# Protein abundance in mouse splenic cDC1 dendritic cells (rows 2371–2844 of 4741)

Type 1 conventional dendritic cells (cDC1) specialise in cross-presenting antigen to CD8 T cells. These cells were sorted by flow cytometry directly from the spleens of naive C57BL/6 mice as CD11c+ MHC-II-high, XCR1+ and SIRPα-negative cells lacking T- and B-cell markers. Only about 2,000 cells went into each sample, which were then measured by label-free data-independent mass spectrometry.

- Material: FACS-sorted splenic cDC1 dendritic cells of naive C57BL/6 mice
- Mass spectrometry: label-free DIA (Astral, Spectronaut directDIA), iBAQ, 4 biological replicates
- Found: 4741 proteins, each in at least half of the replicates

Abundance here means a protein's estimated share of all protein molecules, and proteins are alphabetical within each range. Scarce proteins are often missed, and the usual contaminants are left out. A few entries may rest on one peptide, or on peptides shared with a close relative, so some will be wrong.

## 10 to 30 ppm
Aatf; Abcg3; Abhd14b; Abi2; Abi3; Acad8; Acap1; Acot8; Acsl1; Adi1; Adnp; Afg3l2; Ago1; Agpat1; Ahcyl1; Akr1e2; Alcam; Aldh3b1; Aldh4a1; Aldh7a1; Aldoc; Alg2; Ampd2; Ankle2; Ap1g2; Ap1s1; Ap1s3.
Apaf1; Appl1; Arhgap27; Arhgap9; Arid1a; Arl6; Arl6ip1; Arl6ip4; Armc1; Armc8; Ash2l; Atad2b; Atg5; Atg7; Atp6v0c; Atrx; Auh; Aup1; Bag5; Bank1; Bccip; Bcl10; Bcl2l14; Bnip1; Bola1; Borcs5; Cavin1.
Ccdc22; Ccdc25; Ccnk; Ccz1; Cd177; Cd38; Cd82; Cd9; Cdk4; Cdk6; Cdkn1b; Cds2; Cfap20; Chchd6; Chid1; Chlsn; Chuk; Ciao2b; Clasp2; Clpx; Clybl; Cnn3; Commd2; Commd3; Cops7b; Cpne2; Cpsf1.
Crk; Cryzl1; Csnk1d; Cul2; Cul4b; Cul5; Custos; Cuta; Cwc27; Cyb5r1; Dcaf7; Dctn4; Dctn5; Dcun1d1; Ddx50; Ddx52; Ddx54; Ddx56; Dennd10; Dennd4b; Des; Dhcr7; Dhdh; Dhx37; Dhx38; Diablo; Dnajc11.
Dnmt3a; Dnttip1; Dock11; Dpy19l1; Dtx3l; Dus3l; Dusp3; Dynlt1; Ecpas; Edc4; Eef1e1; Ehd2; Eif2b1; Eif2b4; Elmo2; Elp1; Epb41; Etv6; Exoc4; Fabp4; Faf1; Fam3c; Fbxo22; Fech; Fli1; Flot2; Fn3krp.
Foxk1; Fscn1; Fundc2; Fyttd1; Gale; Galnt1; Galt; Gatad2b; Gbp2; Gcdh; Gclc; Gcn1; Gfm1; Ghitm; Gid8; Gimap1; Glipr2; Gmds; Gnai3; Gnaq; Gnas; Gnl2; Golga5; Golph3; Gpalpp1; Gpd1; Gphn.
Gpkow; Gsk3a; Gstk1; Gstz1; Gtf2e1; H2-Q7; Hdhd5; Heatr1; Hexim1; Hgs; Hook3; Hps1; Htatsf1; Huwe1; Ikbkb; Ikzf3; IntS13; Ints9; Ipo4; Ipo9; Irf2bp2; Irf9; Itga2b; Itga4; Itgb5; Itprip; Ivns1abp.
Kdm3b; Kpna6; Krr1; Lage3; Lancl2; Larp4; Ldah; Lgalsl; Limd1; Lipe; Lnpk; Lpcat2; Lrba; Lrch3; Lrpap1; Lrrc57; Lxn; Ly6d; Ly86; Macrod1; Man1a1; Man1b1; Man2b2; Map1lc3b; Map2k2; Map7d1; Marcksl1.
Mavs; Mbd3; Mboat7; Mcmbp; Mettl1; Mettl26; Mff; Mgat1; Mif; Mlf2; Mob2; Mphosph10; Mpi; Mre11; Mrgbp; Mrpl11; Mrpl16; Mrpl18; Mrpl20; Mrpl22; Mrpl27; Mrpl37; Mrpl4; Mrpl40; Mrpl42; Mrpl46; Mrpl49.
Mrpl9; Mrps15; Mrps22; Mrps28; Mrps30; Mrps33; Mrps7; Mrrf; mt-Co3; Mta1; Mtx2; Mvd; Myd88; Myo1e; Myof; Naa40; Nat2; Ncapg; Ncaph; Ncbp2; Ncbp3; Nckipsd; Ncln; Ndufaf4; Ndufb6; Nek9; Nelfcd.
Nfyb; Nif3l1; Nme3; Nme4; Nosip; Nt5c3b; Ntan1; Nubp1; Nudt9; Nup107; Nup160; Nup85; Oas1a; P01878 (Ig alpha chain C region); P18528 (Ig heavy chain V region 6.96); Pacs1; Padi2; Padi4; Paip1; Pak1ip1; Pam16; Parn; Parp9; Parvb; Pcif1; Pcyox1; Pcyt1a.
Pdcd11; Pde12; Pdhx; Pdk1; Pdlim2; Pfdn5; Phax; Pik3r4; Pip4p1; Plekhf1; Plekhf2; Plekho1; Plgrkt; Pof1b; Pola2; Polb; Pold3; Pole3; Polr1f; Pon3; Ppat; Ppil2; Ppil3; Ppm1m; Ppox; Ppp2ca; Ppwd1.
Prim2; Prkag1; Prkd2; Prmt5; Prrc2c; Prune1; Prxl2a; Prxl2b; Psmg4; Ptprj; Pzp; Q6PIU9 (Uncharacterized protein FLJ45252 homolog); Q9CRC3 (UPF0235 protein C15orf40 homolog); Q9CWU4 (UPF0690 protein C1orf52 homolog); Qrich1; Rab22a; Rab27a; Rab30; Rab7b; Rabl6; Rad50; Ralbp1; Rasa3; Rbbp6; Rbm34; Rbm7; Rcor1.
Rhot2; Ric8a; Rigi; Ring1; Ripk1; Rnase6; Rnf20; Rnf40; Rragb; Rras; Rrp12; Rrp7a; Rsrc1; Rtn1; Scamp3; Selenos; Sephs2; Serpinb8; Sfxn2; Sgpp1; Sh3pxd2b; Shmt1; Sirpa; Sirt2; Sirt7; Slc12a9; Slc25a10.
Slc33a1; Slc39a7; Slc44a2; Slfn5; Snap23; Snip1; Snx20; Sp140; Spryd4; Sptlc1; Sqor; Srek1; Srp19; Stap1; Stat2; Steep1; Strbp; Strip1; Stx17; Stx8; Stxbp3; Sugp1; Taf9b; Tax1bp1; Tbc1d13; Tbc1d5; Tbc1d8.
Tbcd; Tbl2; Tbl3; Tbpl1; Tbxas1; Tfeb; Tfip11; Tgoln1; Thap11; Thg1l; Thoc3; Thoc5; Timm13; Tm9sf4; Tmem11; Tmem165; Tmem214; Tnnc2; Tnpo2; Tns3; Tom1; Tor1a; Tor3a; Tox4; Tp53rkb; Traf3ip3; Trmt6.
Trmt61a; Trpv2; Ttc9c; Tuba1c; Uba7; Ube2b; Ube2f; Ube2g1; Ubp1; Ubxn4; Uckl1; Usf1; Usp9x; Utp11; Utp23; Vav3; Vcpip1; Vma22; Vps11; Vps16; Vps26c; Vps33b; Vps41; Vps45; Vps4a; Vps72; Vrk3.
Washc2; Wdr18; Wdr37; Wdr43; Wdr46; Wdr91; Wtap; Xab2; Xrcc6; Zc3hav1; Zcchc10; Zcchc8; Znf385a; Znf512; Znf638.